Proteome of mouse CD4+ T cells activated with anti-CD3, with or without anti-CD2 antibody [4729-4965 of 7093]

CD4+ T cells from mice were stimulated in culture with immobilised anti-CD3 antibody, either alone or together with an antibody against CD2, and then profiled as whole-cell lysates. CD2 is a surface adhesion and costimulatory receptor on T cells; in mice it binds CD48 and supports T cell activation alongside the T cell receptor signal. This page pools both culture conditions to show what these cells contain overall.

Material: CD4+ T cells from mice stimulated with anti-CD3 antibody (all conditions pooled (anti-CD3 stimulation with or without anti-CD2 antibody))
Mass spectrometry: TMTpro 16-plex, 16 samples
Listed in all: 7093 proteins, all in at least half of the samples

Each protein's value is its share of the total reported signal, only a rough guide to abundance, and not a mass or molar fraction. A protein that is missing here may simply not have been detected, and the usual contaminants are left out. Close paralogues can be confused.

Irgq (Immunity-related GTPase family Q protein) [Q8VIM9]: 27 ppm
Cd3d (T-cell surface glycoprotein CD3 delta chain) [P04235]: 27 ppm
Ralgapb (Ral GTPase-activating protein subunit beta) [Q8BQZ4]: 27 ppm
Rmc1 (Regulator of MON1-CCZ1 complex) [Q8VC42]: 27 ppm
Mrpl57 (Large ribosomal subunit protein mL63) [Q9CQF8]: 27 ppm
Msl1 (Male-specific lethal 1 homolog) [Q6PDM1]: 27 ppm
Oxr1 (Oxidation resistance protein 1) [Q4KMM3]: 27 ppm
Arl3 (ADP-ribosylation factor-like protein 3) [Q9WUL7]: 27 ppm
Tprg1l (Tumor protein p63-regulated gene 1-like protein) [Q9DBS2]: 27 ppm
Dop1b (Protein DOP1B) [Q3UHQ6]: 27 ppm
Commd2 (COMM domain-containing protein 2) [Q8BXC6]: 27 ppm
Rreb1 (Ras-responsive element-binding protein 1) [Q3UH06]: 27 ppm
Nudt4 (Diphosphoinositol polyphosphate phosphohydrolase 2) [Q8R2U6]: 27 ppm
Ccna2 (Cyclin-A2) [P51943]: 27 ppm
Nrm (Nurim) [Q8VC65]: 27 ppm
Glce (D-glucuronyl C5-epimerase) [Q9EPS3]: 27 ppm
Setdb2 (Histone-lysine N-methyltransferase SETDB2) [Q8C267]: 27 ppm
Klhl9 (Kelch-like protein 9) [Q6ZPT1]: 27 ppm
Cnst (Consortin) [Q8CBC4]: 27 ppm
Zfyve19 (Abscission/NoCut checkpoint regulator) [Q9DAZ9]: 27 ppm
Prkaca (cAMP-dependent protein kinase catalytic subunit alpha) [P05132]: 27 ppm
Ddx28 (Probable ATP-dependent RNA helicase DDX28) [Q9CWT6]: 27 ppm
Slc7a6os (Probable RNA polymerase II nuclear localization protein SLC7A6OS) [Q7TPE5]: 27 ppm
Rnf214 (RING finger protein 214) [Q8BFU3]: 27 ppm
Ipo13 (Importin-13) [Q8K0C1]: 27 ppm
Sidt1 (SID1 transmembrane family member 1) [Q6AXF6]: 27 ppm
Ddx11 (ATP-dependent DNA helicase DDX11) [Q6AXC6]: 26 ppm
Ube2f (NEDD8-conjugating enzyme UBE2F) [Q9CY34]: 26 ppm
Nepro (Nucleolus and neural progenitor protein) [Q8R2U2]: 26 ppm
Ift80 (Intraflagellar transport protein 80 homolog) [Q8K057]: 26 ppm
Grhpr (Glyoxylate reductase/hydroxypyruvate reductase) [Q91Z53]: 26 ppm
Bcat1 (Branched-chain-amino-acid aminotransferase, cytosolic) [P24288]: 26 ppm
Mtif3 (Translation initiation factor IF-3, mitochondrial) [Q9CZD5]: 26 ppm
Znf346 (Zinc finger protein 346) [Q9R0B7]: 26 ppm
Atg16l1 (Autophagy-related protein 16-1) [Q8C0J2]: 26 ppm
P01843 (Ig lambda-1 chain C region): 26 ppm
Amacr (Alpha-methylacyl-CoA racemase) [O09174]: 26 ppm
Hmgn3 (High mobility group nucleosome-binding domain-containing protein 3) [Q9DCB1]: 26 ppm
Usp33 (Ubiquitin carboxyl-terminal hydrolase 33) [Q8R5K2]: 26 ppm
Ttc9c (Tetratricopeptide repeat protein 9C) [Q810A3]: 26 ppm
Pigb (GPI alpha-1,2-mannosyltransferase 3) [Q9JJQ0]: 26 ppm
Mief1 (Mitochondrial dynamics protein MID51) [Q8BGV8]: 26 ppm
Brms1 (Breast cancer metastasis-suppressor 1 homolog) [Q99N20]: 26 ppm
Fchsd2 (F-BAR and double SH3 domains protein 2) [Q3USJ8]: 26 ppm
Atp2b3 (Calcium-transporting ATPase) [Q8C048]: 26 ppm
Sco2 (Protein SCO2 homolog, mitochondrial) [Q8VCL2]: 26 ppm
Siae (Sialate O-acetylesterase) [P70665]: 26 ppm
Kmt2b (Histone-lysine N-methyltransferase 2B) [O08550]: 26 ppm
Wdr59 (GATOR2 complex protein WDR59) [Q8C0M0]: 26 ppm
Ly86 (Lymphocyte antigen 86) [O88188]: 26 ppm
Fcho2 (F-BAR domain only protein 2) [Q3UQN2]: 26 ppm
Pdlim4 (PDZ and LIM domain protein 4) [P70271]: 26 ppm
Ptcd1 (Pentatricopeptide repeat-containing protein 1, mitochondrial) [Q8C2E4]: 26 ppm
Wars2 (Tryptophan--tRNA ligase, mitochondrial) [Q9CYK1]: 26 ppm
Emsy (BRCA2-interacting transcriptional repressor EMSY) [Q8BMB0]: 26 ppm
Sh3bp2 (SH3 domain-binding protein 2) [Q06649]: 26 ppm
Msl3 (MSL complex subunit 3) [Q9WVG9]: 26 ppm
Ankrd28 (Serine/threonine-protein phosphatase 6 regulatory ankyrin repeat subunit A) [Q505D1]: 26 ppm
Vti1a (Vesicle transport through interaction with t-SNAREs homolog 1A) [O89116]: 26 ppm
Galt (Galactose-1-phosphate uridylyltransferase) [Q03249]: 26 ppm
Aars2 (Alanine--tRNA ligase, mitochondrial) [Q14CH7]: 26 ppm
Timm8b (Mitochondrial import inner membrane translocase subunit Tim8 B) [P62077]: 26 ppm
Sec24a (Protein transport protein Sec24A) [Q3U2P1]: 26 ppm
Serf2/Serf1 (Small EDRK-rich factor 2) [P84102]: 26 ppm
Mbnl3 (Muscleblind-like protein 3) [Q8R003]: 26 ppm
Mdm1 (Nuclear protein MDM1) [Q9D067]: 26 ppm
Coq7 (NADPH-dependent 3-demethoxyubiquinone 3-hydroxylase, mitochondrial) [P97478]: 26 ppm
Rce1 (CAAX prenyl protease 2) [P57791]: 26 ppm
Znf655 (Zinc finger protein 655) [Q9CZP3]: 26 ppm
Cyp20a1 (Cytochrome P450 20A1) [Q8BKE6]: 26 ppm
Art2b (T-cell ecto-ADP-ribosyltransferase 2) [O35975]: 26 ppm
Gpr89 (Golgi pH regulator) [Q8BS95]: 25 ppm
Slamf7 (SLAM family member 7) [Q8BHK6]: 25 ppm
Cd83 (CD83 antigen) [O88324]: 25 ppm
Cep76 (Centrosomal protein of 76 kDa) [Q0VEJ0]: 25 ppm
Timmdc1 (Complex I assembly factor TIMMDC1, mitochondrial) [Q8BUY5]: 25 ppm
Ndufaf5 (Arginine-hydroxylase NDUFAF5, mitochondrial) [A2APY7]: 25 ppm
Derl1 (Derlin-1) [Q99J56]: 25 ppm
Cdc37l1 (Hsp90 co-chaperone Cdc37-like 1) [Q9CZP7]: 25 ppm
Sphk2 (Sphingosine kinase 2) [Q9JIA7]: 25 ppm
Cryzl2 (Quinone oxidoreductase-like protein 2) [Q3UNZ8]: 25 ppm
Tmco6 (Transmembrane and coiled-coil domain-containing protein 6) [Q8BQX5]: 25 ppm
Sppl2a (Signal peptide peptidase-like 2A) [Q9JJF9]: 25 ppm
Hycc1 (Hyccin) [Q6P9N1]: 25 ppm
Atp9b (Probable phospholipid-transporting ATPase IIB) [P98195]: 25 ppm
Xpa (DNA repair protein complementing XP-A cells homolog) [Q64267]: 25 ppm
Zrsr2 (U2 small nuclear ribonucleoprotein auxiliary factor 35 kDa subunit-related protein 2) [Q62377]: 25 ppm
Peak1 (Inactive tyrosine-protein kinase PEAK1) [Q69Z38]: 25 ppm
Znf574 (Zinc finger protein 574) [Q8BY46]: 25 ppm
Ddx19b (RNA helicase) [Q8R3C7]: 25 ppm
Gins4 (DNA replication complex GINS protein SLD5) [Q99LZ3]: 25 ppm
Slc35a4 [A0A087WQH8]: 25 ppm
Arid5a (AT-rich interactive domain-containing protein 5A) [Q3U108]: 25 ppm
Ctdnep1 (CTD nuclear envelope phosphatase 1) [Q3TP92]: 25 ppm
Tomm20 (Mitochondrial import receptor subunit TOM20 homolog) [Q9DCC8]: 25 ppm
Tinf2 (TERF1-interacting nuclear factor 2) [Q9QXG9]: 25 ppm
Tmsb15b2 (Thymosin beta) [A2AF31]: 25 ppm
Herc2 (E3 ubiquitin-protein ligase HERC2) [Q4U2R1]: 25 ppm
Sec61g (Protein transport protein Sec61 subunit gamma) [P60060]: 25 ppm
Smpdl3a (Cyclic GMP-AMP phosphodiesterase SMPDL3A) [P70158]: 25 ppm
Dph7 (Diphthine methyltransferase) [Q9CYU6]: 25 ppm
Tusc3 (Dolichyl-diphosphooligosaccharide--protein glycosyltransferase subunit TUSC3) [Q8BTV1]: 25 ppm
Cox6a1 (Cytochrome c oxidase subunit 6A1, mitochondrial) [P43024]: 25 ppm
Gcfc2 (Intron Large complex component GCFC2) [Q8BKT3]: 25 ppm
Wdr7 (WD repeat-containing protein 7) [Q920I9]: 25 ppm
Ttk (Dual specificity protein kinase TTK) [P35761]: 25 ppm
Cd9 (CD9 antigen) [P40240]: 25 ppm
Alg8 (Dolichyl pyrophosphate Glc1Man9GlcNAc2 alpha-1,3-glucosyltransferase) [Q6P8H8]: 25 ppm
Coq9 (Ubiquinone biosynthesis protein COQ9, mitochondrial) [Q8K1Z0]: 25 ppm
Ino80e (INO80 complex subunit E) [A0A0U1RQ91]: 25 ppm
Rmdn3 (Regulator of microtubule dynamics protein 3) [Q3UJU9]: 25 ppm
Atp6v1f (V-type proton ATPase subunit F) [Q9D1K2]: 25 ppm
Caap1 (Caspase activity and apoptosis inhibitor 1) [Q8VDY9]: 25 ppm
Sft2d3 (Vesicle transport protein SFT2C) [Q9CSV6]: 25 ppm
Lyst (Lysosomal-trafficking regulator) [P97412]: 25 ppm
Crtc2 (CREB-regulated transcription coactivator 2) [Q3U182]: 25 ppm
Bet1 (BET1 homolog) [O35623]: 25 ppm
Mib1 (E3 ubiquitin-protein ligase MIB1) [Q80SY4]: 25 ppm
Slc25a17 (Peroxisomal membrane protein PMP34) [O70579]: 25 ppm
Haus8 (HAUS augmin-like complex subunit 8) [Q99L00]: 25 ppm
Nfatc3 (Nuclear factor of activated T-cells, cytoplasmic 3) [P97305]: 25 ppm
Aldh1a3 (Retinaldehyde dehydrogenase 3) [Q9JHW9]: 25 ppm
Arl15 (ADP-ribosylation factor-like protein 15) [Q8BGR6]: 25 ppm
Tmem126a (Transmembrane protein 126A) [Q9D8Y1]: 25 ppm
Nars2 (Asparaginyl-tRNA synthetase) [Q8BGV0]: 25 ppm
Atg12 (Ubiquitin-like protein ATG12) [Q9CQY1]: 25 ppm
Dennd1b (DENN domain-containing protein 1B) [Q3U1T9]: 25 ppm
Mrps18b (Small ribosomal subunit protein mS40) [Q99N84]: 24 ppm
Phf21a (PHD finger protein 21A) [Q6ZPK0]: 24 ppm
Crabp2 (Cellular retinoic acid-binding protein 2) [P22935]: 24 ppm
Ccnl1 (Cyclin-L1) [Q52KE7]: 24 ppm
Ctnna1 (Catenin alpha-1) [P26231]: 24 ppm
Pot1 (Protection of telomeres protein 1) [Q91WC1]: 24 ppm
Nenf (Neudesin) [Q9CQ45]: 24 ppm
Wdtc1 (WD and tetratricopeptide repeats protein 1) [Q80ZK9]: 24 ppm
Srpk2 (SRSF protein kinase 2) [O54781]: 24 ppm
Drosha (Ribonuclease 3) [Q5HZJ0]: 24 ppm
Dnaja4 (DnaJ homolog subfamily A member 4) [Q9JMC3]: 24 ppm
Ccnd2/Ccnd1 (G1/S-specific cyclin-D2) [P30280]: 24 ppm
Rpp25l (Ribonuclease P protein subunit p25-like protein) [Q99JH1]: 24 ppm
Taf11 (Transcription initiation factor TFIID subunit 11) [Q99JX1]: 24 ppm
Amdhd2 (N-acetylglucosamine-6-phosphate deacetylase) [Q8JZV7]: 24 ppm
Tspan14 (Tetraspanin-14) [Q8QZY6]: 24 ppm
Bcas3 (BCAS3 microtubule associated cell migration factor) [Q8CCN5]: 24 ppm
Syngr2 (Synaptogyrin-2) [O55101]: 24 ppm
Commd4 (COMM domain-containing protein 4) [Q9CQ02]: 24 ppm
Nqo1 (NAD(P)H dehydrogenase [quinone] 1) [Q64669]: 24 ppm
Gtf2a2 (Transcription initiation factor IIA subunit 2) [Q80ZM7]: 24 ppm
Cd37 (Leukocyte antigen CD37) [Q61470]: 24 ppm
Diaph2 (Protein diaphanous homolog 2) [O70566]: 24 ppm
Mtmr2 (Phosphatidylinositol-3,5-bisphosphate 3-phosphatase MTMR2) [Q9Z2D1]: 24 ppm
Glyctk (Glycerate kinase) [Q8QZY2]: 24 ppm
Yipf5 (Protein YIPF5) [Q9EQQ2]: 24 ppm
Sc5d (Lathosterol oxidase) [O88822]: 24 ppm
Gfod1 (Glucose-fructose oxidoreductase domain-containing protein 1) [Q3UHD2]: 24 ppm
Tgoln1/Tgoln2 (Trans-Golgi network integral membrane protein 1) [Q62313]: 24 ppm
Wdr73 (Integrator complex assembly factor WDR73) [Q9CWR1]: 24 ppm
Cops7b (COP9 signalosome complex subunit 7b) [Q8BV13]: 24 ppm
Stk38l (Serine/threonine-protein kinase 38-like) [Q7TSE6]: 24 ppm
Hk3 (Hexokinase-3) [Q3TRM8]: 24 ppm
Rrp36 (Ribosomal RNA processing protein 36 homolog) [Q3UFY0]: 24 ppm
Dpy19l1 (Protein C-mannosyl-transferase DPY19L1) [A6X919]: 24 ppm
C1d (Nuclear nucleic acid-binding protein C1D) [O35473]: 24 ppm
Cenph (Centromere protein H) [Q9QYM8]: 24 ppm
Serpine2 (Glia-derived nexin) [Q07235]: 24 ppm
Dhx57 (Putative ATP-dependent RNA helicase DHX57) [Q6P5D3]: 24 ppm
Abcb8 (Mitochondrial potassium channel ATP-binding subunit) [Q9CXJ4]: 24 ppm
Trim32 (E3 ubiquitin-protein ligase TRIM32) [Q8CH72]: 24 ppm
Ccnl2 (Cyclin-L2) [Q9JJA7]: 24 ppm
Wdfy1 (WD repeat and FYVE domain-containing protein 1) [E9Q4P1]: 24 ppm
Tor4a (Torsin-4A) [Q8BH02]: 24 ppm
Nudt2 (Bis(5'-nucleosyl)-tetraphosphatase [asymmetrical]) [P56380]: 24 ppm
Hps6 (BLOC-2 complex member HPS6) [Q8BLY7]: 24 ppm
Wdr89 (WD repeat-containing protein 89) [Q9D0R9]: 24 ppm
Nxn (Nucleoredoxin) [P97346]: 24 ppm
Rb1cc1 (RB1-inducible coiled-coil protein 1) [Q9ESK9]: 24 ppm
Mrtfa (Myocardin-related transcription factor A) [Q8K4J6]: 24 ppm
Epg5 (Ectopic P granules protein 5 homolog) [Q80TA9]: 24 ppm
Abi3 (ABI gene family member 3) [Q8BYZ1]: 24 ppm
Gprin3 (G protein-regulated inducer of neurite outgrowth 3) [Q8BWS5]: 24 ppm
Dpp8 (Dipeptidyl peptidase 8) [Q80YA7]: 24 ppm
Cisd3 (CDGSH iron-sulfur domain-containing protein 3, mitochondrial) [B1AR13]: 24 ppm
Pbx2 (Pre-B-cell leukemia transcription factor 2) [O35984]: 24 ppm
Chkb (Choline/ethanolamine kinase) [O55229]: 24 ppm
Tipin (TIMELESS-interacting protein) [Q91WA1]: 24 ppm
Hmgxb4 (High mobility group protein 2-like 1) [Q80Y32]: 24 ppm
Mtfr1l (Mitochondrial fission regulator 1-like) [Q9CWE0]: 24 ppm
Sdhaf2 (Succinate dehydrogenase assembly factor 2, mitochondrial) [Q8C6I2]: 24 ppm
Pdp2 ([Pyruvate dehydrogenase [acetyl-transferring]]-phosphatase 2, mitochondrial) [Q504M2]: 24 ppm
Irf2 (Interferon regulatory factor 2) [P23906]: 24 ppm
Cd19 (B-lymphocyte antigen CD19) [P25918]: 24 ppm
Fdft1 (Squalene synthase) [P53798]: 24 ppm
Fam162a (Protein FAM162A) [Q9D6U8]: 23 ppm
Eif1ad (Probable RNA-binding protein EIF1AD) [Q3THJ3]: 23 ppm
Pole4 (DNA polymerase epsilon subunit 4) [Q9CQ36]: 23 ppm
Tfdp1 (Transcription factor Dp-1) [Q08639]: 23 ppm
Alox5 (Polyunsaturated fatty acid 5-lipoxygenase) [P48999]: 23 ppm
Camsap1 (Calmodulin-regulated spectrin-associated protein 1) [A2AHC3]: 23 ppm
Ssh1 (Protein phosphatase Slingshot homolog 1) [Q76I79]: 23 ppm
Rab27b (Ras-related protein Rab-27B) [Q99P58]: 23 ppm
Pias4 (E3 SUMO-protein ligase PIAS4) [Q9JM05]: 23 ppm
Pafah1b2 (Platelet-activating factor acetylhydrolase IB subunit alpha2) [Q61206]: 23 ppm
Trappc6b (Trafficking protein particle complex subunit 6B) [Q9D289]: 23 ppm
Ano10 (Anoctamin-10) [Q8BH79]: 23 ppm
Nedd4l (E3 ubiquitin-protein ligase NEDD4-like) [Q8CFI0]: 23 ppm
Ttc39c (Tetratricopeptide repeat protein 39C) [Q8VE09]: 23 ppm
Aph1a (Gamma-secretase subunit APH-1A) [Q8BVF7]: 23 ppm
Msantd2 (Myb/SANT-like DNA-binding domain-containing protein 2) [Q6NZR2]: 23 ppm
Mark3/Mark1 (MAP/microtubule affinity-regulating kinase 3) [Q03141]: 23 ppm
Cir1 (Corepressor interacting with RBPJ 1) [Q9DA19]: 23 ppm
Dnajb13 (DnaJ homolog subfamily B member 13) [Q80Y75]: 23 ppm
Eomes (Eomesodermin homolog) [O54839]: 23 ppm
Pan2 (PAN2-PAN3 deadenylation complex catalytic subunit Pan2) [Q8BGF7]: 23 ppm
Cep95 (Centrosomal protein of 95 kDa) [Q8BVV7]: 23 ppm
Fam168a (Protein FAM168A) [Q8BGZ2]: 23 ppm
Npat (Protein NPAT) [Q8BMA5]: 23 ppm
Pctp (Phosphatidylcholine transfer protein) [P53808]: 23 ppm
Nucb2 (Nucleobindin-2) [P81117]: 23 ppm
Q3TTL0 (Uncharacterized protein C3orf38 homolog): 23 ppm
Pdcd7 (Programmed cell death protein 7) [Q9WTY1]: 23 ppm
Cenpf (Centromere protein F) [E9Q3P4]: 23 ppm
Rabggtb (Geranylgeranyl transferase type-2 subunit beta) [P53612]: 23 ppm
Nras (GTPase NRas) [P08556]: 23 ppm
Dhrs7b (Dehydrogenase/reductase SDR family member 7B) [Q99J47]: 23 ppm
Ptdss1 (Phosphatidylserine synthase 1) [Q99LH2]: 23 ppm
Mtco1 (Cytochrome c oxidase subunit 1) [P00397]: 23 ppm
Adissp (Adipose-secreted signaling protein) [Q9D1K7]: 23 ppm
Ssna1 (Microtubule nucleation factor SSNA1) [Q9JJ94]: 23 ppm
Pygl (Glycogen phosphorylase, liver form) [Q9ET01]: 23 ppm
Ormdl2 (ORM1-like protein 2) [Q9CQZ0]: 23 ppm
Pls3 (Plastin-3) [Q99K51]: 23 ppm
Lrrc8a (Volume-regulated anion channel subunit LRRC8A) [Q80WG5]: 23 ppm
Nanp (N-acylneuraminate-9-phosphatase) [Q9CPT3]: 23 ppm
Stard5 (StAR-related lipid transfer protein 5) [Q9EPQ7]: 23 ppm
Marchf5 (E3 ubiquitin-protein ligase MARCHF5) [Q3KNM2]: 23 ppm
Znf48 (Zinc finger protein 48) [Q3US17]: 23 ppm
Rtn1 (Reticulon-1) [Q8K0T0]: 23 ppm